## Vitis vinifera VIT_01s0011g01420 (UDP-N-acetylglucosamine diphosphorylase 1)

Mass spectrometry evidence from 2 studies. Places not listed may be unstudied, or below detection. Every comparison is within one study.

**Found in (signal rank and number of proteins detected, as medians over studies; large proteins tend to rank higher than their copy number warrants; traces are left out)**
* leaf petiole (Vitis vinifera with Grapevine red blotch virus)  #2500 of 4000 (1 study)

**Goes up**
* veraison vs pre-veraison [berry mesocarp of Niagara Rosada grapevine]: 2.9× (n=3)
* post-veraison vs pre-veraison [berry mesocarp of Niagara Rosada grapevine]: 3.4× (n=3)